**Proteins of laser-captured interfascicular matrix from human anterior tibialis tendon, middle-aged donors**

In tendon, the interfascicular matrix is the cell-rich layer between collagen fascicles. This region was laser-microdissected from longitudinal sections of anterior tibialis tendons, a positional rather than energy-storing tendon, from donors aged 31 to 58 and analysed by label-free LC-MS/MS.

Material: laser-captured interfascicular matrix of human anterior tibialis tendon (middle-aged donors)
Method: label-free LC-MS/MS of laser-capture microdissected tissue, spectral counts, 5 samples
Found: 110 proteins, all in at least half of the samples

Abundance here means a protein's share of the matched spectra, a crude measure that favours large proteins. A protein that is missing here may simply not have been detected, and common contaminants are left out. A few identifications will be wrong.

{"symbol": "FBN1", "amount (%)": 11}
{"symbol": "COL6A3", "amount (%)": 9.3}
{"symbol": "VIM", "amount (%)": 3.9}
{"symbol": "ALB", "amount (%)": 3.8}
{"symbol": "LMNA", "amount (%)": 3.4}
{"symbol": "COL1A1", "amount (%)": 3.2}
{"symbol": "COL1A2", "amount (%)": 2.8}
{"symbol": "COL6A1", "amount (%)": 2.6}
{"symbol": "COL6A2", "amount (%)": 2.6}
{"symbol": "ACTB", "amount (%)": 2.6}
{"symbol": "DCN", "amount (%)": 2.4}
{"symbol": "HSPG2", "amount (%)": 2.2}
{"symbol": "ANXA2", "amount (%)": 2}
{"symbol": "COMP", "amount (%)": 1.8}
{"symbol": "FLNA", "amount (%)": 1.8}
{"symbol": "MYH9", "amount (%)": 1.8}
{"symbol": "FN1", "amount (%)": 1.7}
{"symbol": "CILP", "amount (%)": 1.6}
{"symbol": "TNXB", "amount (%)": 1.6}
{"symbol": "LUM", "amount (%)": 1.2}
{"symbol": "PRELP", "amount (%)": 1.1}
{"symbol": "APCS", "amount (%)": 0.89}
{"symbol": "ANXA1", "amount (%)": 0.86}
{"symbol": "COL3A1", "amount (%)": 0.82}
{"symbol": "H4C1", "amount (%)": 0.79}
{"symbol": "LAMB2", "amount (%)": 0.79}
{"symbol": "TPM4", "amount (%)": 0.75}
{"symbol": "AHNAK", "amount (%)": 0.71}
{"symbol": "GSN", "amount (%)": 0.7}
{"symbol": "COL12A1", "amount (%)": 0.69}
{"symbol": "TF", "amount (%)": 0.69}
{"symbol": "IGHG2", "amount (%)": 0.68}
{"symbol": "TUBB", "amount (%)": 0.67}
{"symbol": "THBS4", "amount (%)": 0.66}
{"symbol": "PRDX1", "amount (%)": 0.66}
{"symbol": "FMOD", "amount (%)": 0.65}
{"symbol": "H2BC5", "amount (%)": 0.62}
{"symbol": "HBB", "amount (%)": 0.6}
{"symbol": "BGN", "amount (%)": 0.59}
{"symbol": "IGHA1", "amount (%)": 0.59}
{"symbol": "LAMC1", "amount (%)": 0.56}
{"symbol": "SERPINA1", "amount (%)": 0.54}
{"symbol": "H3-3A", "amount (%)": 0.51}
{"symbol": "TGFBI", "amount (%)": 0.51}
{"symbol": "CLU", "amount (%)": 0.51}
{"symbol": "HBA1", "amount (%)": 0.5}
{"symbol": "HP", "amount (%)": 0.5}
{"symbol": "FBLN1", "amount (%)": 0.49}
{"symbol": "C3", "amount (%)": 0.48}
{"symbol": "TNC", "amount (%)": 0.47}
{"symbol": "MYL6", "amount (%)": 0.47}
{"symbol": "COL4A1", "amount (%)": 0.46}
{"symbol": "ANXA5", "amount (%)": 0.45}
{"symbol": "PKM", "amount (%)": 0.45}
{"symbol": "AMBP", "amount (%)": 0.45}
{"symbol": "FGB", "amount (%)": 0.45}
{"symbol": "P0DOX5", "amount (%)": 0.39}
{"symbol": "ATP5F1A", "amount (%)": 0.39}
{"symbol": "COL4A2", "amount (%)": 0.38}
{"symbol": "FGG", "amount (%)": 0.37}
{"symbol": "HSPA1A", "amount (%)": 0.37}
{"symbol": "OGN", "amount (%)": 0.35}
{"symbol": "PLA2G2A", "amount (%)": 0.35}
{"symbol": "MYOC", "amount (%)": 0.35}
{"symbol": "LAMA5", "amount (%)": 0.35}
{"symbol": "FGA", "amount (%)": 0.33}
{"symbol": "COL5A3", "amount (%)": 0.32}
{"symbol": "VTN", "amount (%)": 0.3}
{"symbol": "PRG4", "amount (%)": 0.29}
{"symbol": "MYH11", "amount (%)": 0.29}
{"symbol": "APOA1", "amount (%)": 0.28}
{"symbol": "LDHA", "amount (%)": 0.28}
{"symbol": "ASPN", "amount (%)": 0.27}
{"symbol": "ACTA2", "amount (%)": 0.27}
{"symbol": "MYL12A", "amount (%)": 0.26}
{"symbol": "S100A6", "amount (%)": 0.26}
{"symbol": "AOC3", "amount (%)": 0.26}
{"symbol": "ADH1B", "amount (%)": 0.25}
{"symbol": "P0DOX8", "amount (%)": 0.23}
{"symbol": "P0DOX7", "amount (%)": 0.23}
{"symbol": "CAV1", "amount (%)": 0.22}
{"symbol": "UBA52", "amount (%)": 0.22}
{"symbol": "GAPDH", "amount (%)": 0.21}
{"symbol": "YWHAB", "amount (%)": 0.2}
{"symbol": "ATP5F1B", "amount (%)": 0.2}
{"symbol": "DSTN", "amount (%)": 0.2}
{"symbol": "MYL9", "amount (%)": 0.2}
{"symbol": "EEF1A1", "amount (%)": 0.2}
{"symbol": "NID1", "amount (%)": 0.19}
{"symbol": "APOD", "amount (%)": 0.17}
{"symbol": "VCAN", "amount (%)": 0.17}
{"symbol": "H2AC4/H2AC1", "amount (%)": 0.16}
{"symbol": "NID2", "amount (%)": 0.16}
{"symbol": "MYO1C", "amount (%)": 0.16}
{"symbol": "EHD2", "amount (%)": 0.15}
{"symbol": "TIMP3", "amount (%)": 0.15}
{"symbol": "HSPB1", "amount (%)": 0.15}
{"symbol": "CAVIN1", "amount (%)": 0.11}
{"symbol": "LGALS1", "amount (%)": 0.11}
{"symbol": "F13A1", "amount (%)": 0.1}
{"symbol": "TUBA1A", "amount (%)": 0.1}
{"symbol": "ACTN4", "amount (%)": 0.1}
{"symbol": "TUBB4B", "amount (%)": 0.1}
{"symbol": "CALM1", "amount (%)": 0.1}
{"symbol": "HSPA5", "amount (%)": 0.1}
{"symbol": "COL15A1", "amount (%)": 0.1}
{"symbol": "THBS1", "amount (%)": 0.098}
{"symbol": "CFL1", "amount (%)": 0.098}
{"symbol": "S100A4", "amount (%)": 0.098}
{"symbol": "P0DOX2", "amount (%)": 0.098}

Fibrillin-1 tops the list, followed by collagen VI, vimentin and lamin A/C, combining microfibrillar matrix with abundant cellular proteins. Perlecan and laminins indicate basement membranes, likely of vessels running in this region, and tenascin-X and tenascin-C are present.